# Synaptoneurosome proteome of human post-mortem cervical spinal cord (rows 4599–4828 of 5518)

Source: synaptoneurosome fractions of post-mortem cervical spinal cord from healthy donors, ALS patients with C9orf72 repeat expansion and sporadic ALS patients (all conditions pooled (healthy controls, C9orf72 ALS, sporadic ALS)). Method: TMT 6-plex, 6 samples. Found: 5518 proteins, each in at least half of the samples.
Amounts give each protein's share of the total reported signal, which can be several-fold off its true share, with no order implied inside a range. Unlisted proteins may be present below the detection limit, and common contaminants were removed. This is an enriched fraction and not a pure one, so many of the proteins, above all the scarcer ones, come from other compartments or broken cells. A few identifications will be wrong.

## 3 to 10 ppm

| gene | accession | name | usual location |
| --- | --- | --- | --- |
| ABCB10 | Q9NRK6 | ATP-binding cassette sub-family B member 10, mitochondrial | mitochondrion |
| AFG1L | Q8WV93 | AFG1-like ATPase | mitochondrion |
| AFM | P43652 | Afamin | secreted |
| ALS2 | Q96Q42 | Alsin |  |
| AMDHD2 | Q9Y303 | N-acetylglucosamine-6-phosphate deacetylase |  |
| ANKLE2 | Q86XL3 | Ankyrin repeat and LEM domain-containing protein 2 | endoplasmic reticulum |
| ANKRD46 | Q86W74 | Ankyrin repeat domain-containing protein 46 | membrane |
| AP1S2 | P56377 | AP-1 complex subunit sigma-2 | Golgi and cytoplasmic vesicle membrane |
| AP4S1 | Q9Y587 | AP-4 complex subunit sigma-1 | Golgi |
| AP5M1 | Q9H0R1 | AP-5 complex subunit mu-1 | cytoplasm and cytosol |
| ARFIP2 | P53365 | Arfaptin-2 | Golgi |
| ARHGAP45 | Q92619 | Rho GTPase-activating protein 45 | cytoplasm and cell projection |
| ARHGEF26 | Q96DR7 | Rho guanine nucleotide exchange factor 26 | cell projection and ruffle |
| ARL2BP | Q9Y2Y0 | ADP-ribosylation factor-like protein 2-binding protein | cytoplasm and mitochondrion |
| ARMCX1 | Q9P291 | Armadillo repeat-containing X-linked protein 1 | mitochondrion |
| AS3MT | Q9HBK9 | Arsenite methyltransferase | cytoplasm and cytosol |
| ATP11C | Q8NB49 | Phospholipid-transporting ATPase IG | cell membrane and endoplasmic reticulum |
| ATRN | O75882 | Attractin | cell membrane and secreted |
| BMPR2 | Q13873 | Bone morphogenetic protein receptor type-2 | cell membrane |
| BRAP | Q7Z569 | BRCA1-associated protein | cytoplasm |
| BTD | P43251 | Biotinidase | secreted and extracellular space |
| BUB1B | O60566 | Mitotic checkpoint serine/threonine-protein kinase BUB1 beta | cytoplasm and nucleus |
| C17orf100 | A8MU93 | Uncharacterized protein C17orf100 |  |
| C1QA | P02745 | Complement C1q subcomponent subunit A | secreted and cell surface |
| C7 | P10643 | Complement component C7 | secreted and target cell membrane |
| CACNA1B | Q00975 | Voltage-dependent N-type calcium channel subunit alpha-1B | membrane |
| CACNB3 | P54284 | Voltage-dependent L-type calcium channel subunit beta-3 | cytoplasm |
| CAMSAP3 | Q9P1Y5 | Calmodulin-regulated spectrin-associated protein 3 | cytoplasm and cytoskeleton |
| CBX5 | P45973 | Chromobox protein homolog 5 | nucleus and chromosome |
| CCDC25 | Q86WR0 | Coiled-coil domain-containing protein 25 | cell membrane and endomembrane system |
| CD163 | Q86VB7 | Scavenger receptor cysteine-rich type 1 protein M130 | secreted and cell membrane |
| CD63 | P08962 | CD63 antigen | cell membrane and lysosome |
| CDS1 | Q92903 | Phosphatidate cytidylyltransferase 1 | endoplasmic reticulum |
| CELF2 | O95319 | CUGBP Elav-like family member 2 | nucleus and cytoplasm |
| CEP250 | Q9BV73 | Centrosome-associated protein CEP250 | cytoplasm and perinuclear region |
| CFAP418 | Q96NL8 | Cilia- and flagella-associated protein 418 | cytoplasm and photoreceptor inner segment |
| CFHR1/CFHR2 | Q03591 | Complement factor H-related protein 1 | secreted |
| CHGA | P10645 | Chromogranin-A | secreted and cytoplasmic vesicle |
| CLCN2 | P51788 | Chloride channel protein 2 | cell membrane and basolateral cell membrane |
| CLDN10 | P78369 | Claudin-10 | cell junction and tight junction |
| CNOT2 | Q9NZN8 | CCR4-NOT transcription complex subunit 2 | cytoplasm and nucleus |
| CNST | Q6PJW8 | Consortin | cell membrane and Golgi |
| COG6 | Q9Y2V7 | Conserved oligomeric Golgi complex subunit 6 | Golgi |
| CPEB3/CPEB2 | Q8NE35 | Cytoplasmic polyadenylation element-binding protein 3 | cytoplasm and nucleus |
| CPNE5/CPNE9 | Q9HCH3 | Copine-5 | perikaryon and cell projection |
| CPSF6 | Q16630 | Cleavage and polyadenylation specificity factor subunit 6 | nucleus and nucleoplasm |
| CTSG | P08311 | Cathepsin G | cell membrane and cytoplasmic granule |
| CUL7/CUL9 | Q14999 | Cullin-7 | cytoplasm and cytoskeleton |
| CUTC | Q9NTM9 | Copper homeostasis protein cutC homolog | cytoplasm and nucleus |
| DAD1 | P61803 | Dolichyl-diphosphooligosaccharide--protein glycosyltransferase subunit DAD1 | endoplasmic reticulum |
| DCUN1D2 | Q6PH85 | DCN1-like protein 2 | cytoplasm and nucleus |
| DENND2B | P78524 | DENN domain-containing protein 2B | cytoplasm and cell cortex |
| DNASE2 | O00115 | Deoxyribonuclease-2-alpha | lysosome |
| DPAGT1 | Q9H3H5 | UDP-N-acetylglucosamine--dolichyl-phosphate N-acetylglucosaminephosphotransferase | endoplasmic reticulum |
| EBP | Q15125 | 3-beta-hydroxysteroid-Delta(8),Delta(7)-isomerase | endoplasmic reticulum and nucleus |
| ELFN2 | Q5R3F8 | Protein phosphatase 1 regulatory subunit 29 | membrane |
| EML4 | Q9HC35 | Echinoderm microtubule-associated protein-like 4 | cytoplasm and cytoskeleton |
| ETFRF1 | Q6IPR1 | Electron transfer flavoprotein regulatory factor 1 | mitochondrion |
| FABP6 | P51161 | Gastrotropin | cytoplasm and membrane |
| FADD | Q13158 | FAS-associated death domain protein | cytoplasm |
| FAS | P25445 | Tumor necrosis factor receptor superfamily member 6 | cell membrane and membrane raft |
| FBXO21 | O94952 | F-box only protein 21 |  |
| FCHSD1 | Q86WN1 | F-BAR and double SH3 domains protein 1 | cytoplasm and perikaryon |
| FERMT1 | Q9BQL6 | Fermitin family homolog 1 | cytoplasm and cytoskeleton |
| FERRY3 | Q9NQ89 | Ferry endosomal RAB5 effector complex subunit 3 | cytoplasm and early endosome |
| FGFR2 | P21802 | Fibroblast growth factor receptor 2 | cell membrane and Golgi |
| FNBP1L | Q5T0N5 | Formin-binding protein 1-like | cytoplasm and cytoskeleton |
| FYB1 | O15117 | FYN-binding protein 1 | cytoplasm and nucleus |
| GAB1 | Q13480 | GRB2-associated-binding protein 1 |  |
| GATC | O43716 | Glutamyl-tRNA(Gln) amidotransferase subunit C, mitochondrial | mitochondrion |
| GCC2 | Q8IWJ2 | GRIP and coiled-coil domain-containing protein 2 | cytoplasm and Golgi |
| GFER | P55789 | FAD-linked sulfhydryl oxidase ALR | mitochondrion and cytoplasm |
| GLRB | P48167 | Glycine receptor subunit beta | postsynaptic cell membrane and synapse |
| GOLPH3 | Q9H4A6 | Golgi phosphoprotein 3 | Golgi and mitochondrion |
| GRM1 | Q13255 | Metabotropic glutamate receptor 1 | cell membrane and postsynaptic cell membrane |
| GRWD1 | Q9BQ67 | Glutamate-rich WD repeat-containing protein 1 | nucleus and nucleolus |
| GTPBP3 | Q969Y2 | 5-taurinomethyluridine-[tRNA] synthase subunit GTPB3, mitochondrial | mitochondrion and cytoplasm |
| HGH1 | Q9BTY7 | Protein HGH1 homolog |  |
| HNRNPLL | Q8WVV9 | Heterogeneous nuclear ribonucleoprotein L-like |  |
| HOMER2 | Q9NSB8 | Homer protein homolog 2 | cytoplasm and cell membrane |
| HPS5 | Q9UPZ3 | BLOC-2 complex member HPS5 | cytoplasm and cytosol |
| HSCB | Q8IWL3 | Iron-sulfur cluster co-chaperone protein HscB | cytoplasm and mitochondrion |
| HSPBP1 | Q9NZL4 | Hsp70-binding protein 1 |  |
| IGHV3-74/IGHV3-53/IGHV3-66/… | A0A0B4J1X5 | Immunoglobulin heavy variable 3-74 | secreted and cell membrane |
| INPP5D | Q92835 | Phosphatidylinositol 3,4,5-trisphosphate 5-phosphatase 1 | cytoplasm and cell membrane |
| IPO13 | O94829 | Importin-13 | cytoplasm and nucleus |
| IQGAP2 | Q13576 | Ras GTPase-activating-like protein IQGAP2 |  |
| KBTBD2 | Q8IY47 | Kelch repeat and BTB domain-containing protein 2 |  |
| KIF3C | O14782 | Kinesin-like protein KIF3C | cytoplasm and cytoskeleton |
| KLHL4 | Q9C0H6 | Kelch-like protein 4 | cytoplasm and cytoskeleton |
| KNDC1 | Q76NI1 | Kinase non-catalytic C-lobe domain-containing protein 1 | cell projection and dendrite |
| LANCL3 | Q6ZV70 | LanC-like protein 3 |  |
| LBP | P18428 | Lipopolysaccharide-binding protein | secreted and cytoplasmic granule membrane |
| LCLAT1 | Q6UWP7 | Lysocardiolipin acyltransferase 1 | endoplasmic reticulum |
| LMBRD1 | Q9NUN5 | Lysosomal cobalamin transport escort protein LMBD1 | endoplasmic reticulum and lysosome |
| LMBRD2 | Q68DH5 | G-protein coupled receptor-associated protein LMBRD2 | cell membrane |
| LY6H | O94772 | Lymphocyte antigen 6H | cell membrane |
| LYZ | P61626 | Lysozyme C | secreted |
| LZTR1 | Q8N653 | Leucine-zipper-like transcriptional regulator 1 | endomembrane system and recycling endosome |
| MAEA | Q7L5Y9 | E3 ubiquitin-protein transferase MAEA | cytoplasm and nucleus |
| MANBA | O00462 | Beta-mannosidase | lysosome |
| MAP2K5 | Q13163 | Dual specificity mitogen-activated protein kinase kinase 5 |  |
| MAP4K2 | Q12851 | Mitogen-activated protein kinase kinase kinase kinase 2 | cytoplasm and basolateral cell membrane |
| MAP7 | Q14244 | Ensconsin | cytoplasm and perinuclear region |
| MAPK9 | P45984 | Mitogen-activated protein kinase 9 | cytoplasm and nucleus |
| MARS2 | Q96GW9 | Methionine--tRNA ligase, mitochondrial | mitochondrion |
| MAST3 | O60307 | Microtubule-associated serine/threonine-protein kinase 3 | cytoplasm |
| MBLAC1 | A4D2B0 | Metallo-beta-lactamase domain-containing protein 1 | cytoplasm and cytosol |
| MGMT | P16455 | Methylated-DNA--protein-cysteine methyltransferase | nucleus |
| MGRN1 | O60291 | E3 ubiquitin-protein ligase MGRN1 | early endosome and cytoplasm |
| MIOS | Q9NXC5 | GATOR2 complex protein MIOS | lysosome |
| MOCS2 | O96007 | Molybdopterin synthase catalytic subunit | cytoplasm and cytosol |
| MRPL11 | Q9Y3B7 | Large ribosomal subunit protein uL11m | mitochondrion |
| MRPL24 | Q96A35 | Large ribosomal subunit protein uL24m | mitochondrion |
| MRPL44 | Q9H9J2 | Large ribosomal subunit protein mL44 | mitochondrion |
| MRPS10 | P82664 | Small ribosomal subunit protein uS10m | mitochondrion |
| MTFP1 | Q9UDX5 | Mitochondrial fission process protein 1 | mitochondrion |
| MTHFD2L | Q9H903 | Bifunctional methylenetetrahydrofolate dehydrogenase/cyclohydrolase 2, mitochondrial | mitochondrion |
| MTHFR | P42898 | Methylenetetrahydrofolate reductase (NADPH) |  |
| MTMR3 | Q13615 | Phosphatidylinositol-3,5-bisphosphate 3-phosphatase MTMR3 | cytoplasm and cytosol |
| NAA25 | Q14CX7 | N-alpha-acetyltransferase 25, NatB auxiliary subunit | cytoplasm |
| NAT8L | Q8N9F0 | N-acetylaspartate synthetase | cytoplasm and microsome membrane |
| NCBP1 | Q09161 | Nuclear cap-binding protein subunit 1 | nucleus and cytoplasm |
| NOL3 | O60936 | Nucleolar protein 3 | nucleus and nucleolus |
| NRBF2 | Q96F24 | Nuclear receptor-binding factor 2 | nucleus and cytoplasm |
| NRGN | Q92686 | Neurogranin |  |
| NRXN2 | Q9P2S2 | Neurexin-2 | presynaptic cell membrane |
| NUB1 | Q9Y5A7 | NEDD8 ultimate buster 1 | nucleus |
| NUDCD2 | Q8WVJ2 | NudC domain-containing protein 2 | chromosome and centromere |
| NUDT11/NUDT10 | Q96G61 | Diphosphoinositol polyphosphate phosphohydrolase 3-beta | cytoplasm |
| NUP133 | Q8WUM0 | Nuclear pore complex protein Nup133 | nucleus and nuclear pore complex |
| NUP37 | Q8NFH4 | Nucleoporin Nup37 | chromosome and centromere |
| NUP54 | Q7Z3B4 | Nucleoporin p54 | nucleus and nuclear pore complex |
| OGFR | Q9NZT2 | Opioid growth factor receptor | cytoplasm and nucleus |
| OLFM1 | Q99784 | Noelin | secreted and synapse |
| OTULINL | Q9NUU6 | Inactive ubiquitin thioesterase OTULINL | cytoplasm and endoplasmic reticulum |
| P2RY1 | P47900 | P2Y purinoceptor 1 | cell membrane |
| PAFAH2 | Q99487 | Platelet-activating factor acetylhydrolase 2, cytoplasmic | cytoplasm and membrane |
| PAQR6 | Q6TCH4 | Membrane progestin receptor delta | cell membrane |
| PARP10 | Q53GL7 | Protein mono-ADP-ribosyltransferase PARP10 | nucleus and nucleolus |
| PARP14 | Q460N5 | Protein mono-ADP-ribosyltransferase PARP14 | nucleus and cytoplasm |
| PCDH7 | O60245 | Protocadherin-7 | cell membrane |
| PCNP | Q8WW12 | PEST proteolytic signal-containing nuclear protein | nucleus |
| PDE1A | P54750 | Dual specificity calcium/calmodulin-dependent 3',5'-cyclic nucleotide phosphodiesterase 1A |  |
| PDS5B | Q9NTI5 | Sister chromatid cohesion protein PDS5 homolog B | nucleus |
| PECR | Q9BY49 | Peroxisomal trans-2-enoyl-CoA reductase | peroxisome |
| PEF1 | Q9UBV8 | Peflin | cytoplasm and endoplasmic reticulum |
| PF4/PF4V1 | P02776 | Platelet factor 4 | secreted |
| PIN4 | Q9Y237 | Peptidyl-prolyl cis-trans isomerase NIMA-interacting 4 | nucleus and nucleolus |
| PITPNM2 | Q9BZ72 | Membrane-associated phosphatidylinositol transfer protein 2 | endomembrane system |
| PLCD4 | Q9BRC7 | 1-phosphatidylinositol 4,5-bisphosphate phosphodiesterase delta-4 | membrane and nucleus |
| PLCL2 | Q9UPR0 | Inactive phospholipase C-like protein 2 | cytoplasm |
| PLIN2 | Q99541 | Perilipin-2 | membrane and lipid droplet |
| PLXNA2 | O75051 | Plexin-A2 | cell membrane |
| PNPLA4 | P41247 | Patatin-like phospholipase domain-containing protein 4 | mitochondrion |
| PPFIA4 | O75335 | Liprin-alpha-4 | cytoplasm and cell surface |
| PPL | O60437 | Periplakin | cell junction and desmosome |
| PPP1R14A | Q96A00 | Protein phosphatase 1 regulatory subunit 14A | cytoplasm |
| PPP1R16B | Q96T49 | Protein phosphatase 1 regulatory inhibitor subunit 16B | cell membrane and nucleus |
| PPP1R3D | O95685 | Protein phosphatase 1 regulatory subunit 3D |  |
| PPP2R2C | Q9Y2T4 | Serine/threonine-protein phosphatase 2A 55 kDa regulatory subunit B gamma isoform |  |
| PRPF40A | O75400 | Pre-mRNA-processing factor 40 homolog A | nucleus |
| PRRT3 | Q5FWE3 | Proline-rich transmembrane protein 3 | membrane |
| PSPC1 | Q8WXF1 | Paraspeckle component 1 | nucleus and nucleolus |
| PTPDC1 | A2A3K4 | Protein tyrosine phosphatase domain-containing protein 1 |  |
| PTPN5 | P54829 | Tyrosine-protein phosphatase non-receptor type 5 | endoplasmic reticulum |
| PVR | P15151 | Poliovirus receptor | cell membrane and secreted |
| PYCR1 | P32322 | Pyrroline-5-carboxylate reductase 1, mitochondrial | mitochondrion |
| Q6ZSR9 | Q6ZSR9 | Uncharacterized protein FLJ45252 |  |
| RABEPK | Q7Z6M1 | Rab9 effector protein with kelch motifs | cytoplasm and endosome membrane |
| RAD23A | P54725 | UV excision repair protein RAD23 homolog A | nucleus |
| RARS2 | Q5T160 | Probable arginine--tRNA ligase, mitochondrial | mitochondrion |
| RBM12 | Q9NTZ6 | RNA-binding protein 12 | nucleus |
| RCBTB1 | Q8NDN9 | RCC1 and BTB domain-containing protein 1 | nucleus |
| RETREG2 | Q8NC44 | Reticulophagy regulator 2 | endoplasmic reticulum |
| RFT1 | Q96AA3 | Man(5)GlcNAc(2)-PP-dolichol translocation protein RFT1 | endoplasmic reticulum |
| RIPK1 | Q13546 | Receptor-interacting serine/threonine-protein kinase 1 | cytoplasm and cell membrane |
| RIT2 | Q99578 | GTP-binding protein Rit2 | nucleus and cell membrane |
| RNASET2 | O00584 | Ribonuclease T2 | secreted and lysosome |
| RNF114 | Q9Y508 | E3 ubiquitin-protein ligase RNF114 | cytoplasm and nucleus |
| SAMD4A | Q9UPU9 | Protein Smaug homolog 1 | cytoplasm and cell projection |
| SCN7A | Q01118 | Sodium channel protein type 7 subunit alpha | cell membrane |
| SDHAF2 | Q9NX18 | Succinate dehydrogenase assembly factor 2, mitochondrial | mitochondrion |
| SDHAF4 | Q5VUM1 | Succinate dehydrogenase assembly factor 4, mitochondrial | mitochondrion |
| SERPIND1 | P05546 | Heparin cofactor 2 |  |
| SLC22A5 | O76082 | Organic cation/carnitine transporter 2 | cell membrane and apical cell membrane |
| SLC25A16 | P16260 | Solute carrier family 25 member 16 | mitochondrion |
| SLC25A42 | Q86VD7 | Mitochondrial coenzyme A transporter SLC25A42 | mitochondrion |
| SLC35F6 | Q8N357 | Solute carrier family 35 member F6 | mitochondrion and lysosome |
| SLC6A7 | Q99884 | Sodium-dependent proline transporter | synaptic cell membrane |
| SLC7A10 | Q9NS82 | Asc-type amino acid transporter 1 | cell membrane |
| SNX13 | Q9Y5W8 | Sorting nexin-13 | early endosome membrane |
| SOS2 | Q07890 | Son of sevenless homolog 2 |  |
| SPATA2 | Q9UM82 | Spermatogenesis-associated protein 2 | cytoplasm and nucleus |
| SRSF7 | Q16629 | Serine/arginine-rich splicing factor 7 | nucleus and cytoplasm |
| STX5 | Q13190 | Syntaxin-5 | endoplasmic reticulum and Golgi |
| SYAP1 | Q96A49 | Synapse-associated protein 1 | cytoplasm and perinuclear region |
| TAOK2 | Q9UL54 | Serine/threonine-protein kinase TAO2 | cytoplasmic vesicle membrane and cytoplasm |
| TAPT1 | Q6NXT6 | Transmembrane anterior posterior transformation protein 1 homolog | cytoplasm and cytoskeleton |
| TBC1D12 | O60347 | TBC1 domain family member 12 | endosome |
| TBXAS1 | P24557 | Thromboxane-A synthase | endoplasmic reticulum |
| TECPR1 | Q7Z6L1 | Tectonin beta-propeller repeat-containing protein 1 | cytoplasmic vesicle and autophagosome membrane |
| TFB1M | Q8WVM0 | Dimethyladenosine transferase 1, mitochondrial | mitochondrion |
| TMBIM1 | Q969X1 | Protein lifeguard 3 | membrane and lysosome |
| TMC7 | Q7Z402 | Transmembrane channel-like protein 7 | membrane |
| TMCO1 | Q9UM00 | Calcium load-activated calcium channel | endoplasmic reticulum and Golgi |
| TMEM160 | Q9NX00 | Transmembrane protein 160 | mitochondrion |
| TMEM214 | Q6NUQ4 | Transmembrane protein 214 | endoplasmic reticulum |
| TMPPE | Q6ZT21 | Transmembrane protein with metallophosphoesterase domain | membrane |
| TMT1B | Q6UX53 | Thiol S-methyltransferase TMT1B | endoplasmic reticulum and lipid droplet |
| TNFAIP2 | Q03169 | Tumor necrosis factor alpha-induced protein 2 |  |
| TOM1L1 | O75674 | TOM1-like protein 1 | Golgi and endosome membrane |
| TSPAN6 | O43657 | Tetraspanin-6 | membrane |
| TTC9 | Q92623 | Tetratricopeptide repeat protein 9A |  |
| TUB | P50607 | Tubby protein homolog | cytoplasm and nucleus |
| UAP1 | Q16222 | UDP-N-acetylhexosamine pyrophosphorylase | cytoplasm and cytosol |
| UBE2I | P63279 | SUMO-conjugating enzyme UBC9 | nucleus and cytoplasm |
| UBTF | P17480 | Nucleolar transcription factor 1 | nucleus and nucleolus |
| UNG | P13051 | Uracil-DNA glycosylase | mitochondrion and nucleus |
| VAV2 | P52735 | Guanine nucleotide exchange factor VAV2 |  |
| VPS37C | A5D8V6 | Vacuolar protein sorting-associated protein 37C | late endosome membrane |
| VXN | Q8TAG6 | Vexin | cell membrane and nucleus |
| WDR35 | Q9P2L0 | WD repeat-containing protein 35 | cytoplasm and cytoskeleton |
| WDSUB1 | Q8N9V3 | WD repeat, SAM and U-box domain-containing protein 1 |  |
| XIAP | P98170 | E3 ubiquitin-protein ligase XIAP | cytoplasm and nucleus |
| YME1L1 | Q96TA2 | ATP-dependent zinc metalloprotease YME1L1 | mitochondrion |
| YTHDF1/YTHDF3 | Q9BYJ9 | YTH domain-containing family protein 1 | cytoplasm and p-body |
| ZFYVE19 | Q96K21 | Abscission/NoCut checkpoint regulator | cytoplasm and cytoskeleton |
| ZFYVE26 | Q68DK2 | Zinc finger FYVE domain-containing protein 26 | cytoplasm and cytoskeleton |
| ZRANB2 | O95218 | Zinc finger Ran-binding domain-containing protein 2 | nucleus |